## Cold static versus room-temperature agitated storage of human platelet concentrates: small molecules at day 14

Matched units split from pooled human buffy-coat platelet concentrates in plasma were stored for fourteen days at 4 °C without agitation or at the standard 22 °C with agitation. Extracts of the whole concentrate were compared by liquid chromatography–mass spectrometry in positive ion mode.

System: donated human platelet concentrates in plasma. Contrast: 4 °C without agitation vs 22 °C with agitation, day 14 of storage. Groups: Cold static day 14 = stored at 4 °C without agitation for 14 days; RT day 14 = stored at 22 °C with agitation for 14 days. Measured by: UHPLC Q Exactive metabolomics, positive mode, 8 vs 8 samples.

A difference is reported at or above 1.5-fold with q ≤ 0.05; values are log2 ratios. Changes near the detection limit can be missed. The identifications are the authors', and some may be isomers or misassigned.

Of 92 compounds compared, 15 were higher and 7 lower in “Cold static day 14” than in “RT day 14”.

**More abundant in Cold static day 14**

| Name | Log2 ratio | q |
| --- | --- | --- |
| Glutamine | +3.8 | 4e-14 |
| gamma-Glutamylglutamine | +3.7 | 3e-08 |
| 5-Hydroxyisouric acid | +3.2 | 5e-05 |
| Glutathione | +2.1 | 5e-08 |
| Bilirubin | +2.0 | 4e-08 |
| gamma-Glutamylalanine | +1.8 | 2e-07 |
| Adenosine | +1.8 | 8e-07 |
| IMP | +1.3 | 8e-05 |
| Cystine | +1.1 | 5e-08 |
| Asparagine | +1.0 | 2e-06 |
| CAR 16:1 | +0.7 | 0.01 |
| Aspartic acid | +0.7 | 3e-06 |
| CAR 10:0 | +0.7 | 0.002 |
| S-Adenosylhomocysteine | +0.6 | 0.004 |
| CoA 18:2 | +0.6 | 0.01 |

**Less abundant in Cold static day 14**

| Molecule | Log2 ratio | q |
| --- | --- | --- |
| Cytidine | -4.1 | 3e-08 |
| Choline | -1.6 | 1e-12 |
| 5,6-Dihydrouracil | -1.3 | 8e-06 |
| Indoxyl | -1.3 | 2e-07 |
| Sphingosine | -0.9 | 0.003 |
| Xanthine | -0.9 | 4e-07 |
| Arginine | -0.9 | 0.0001 |

Glutamine and gamma-glutamylglutamine are over ten-fold higher in the cold units, and glutathione, cystine and asparagine are also raised. Cytidine is about eighteen-fold lower in the cold, and choline and 5,6-dihydrouracil are also lower. Bilirubin is higher in the cold units, so some of the changes may sit in the plasma and not in the platelets.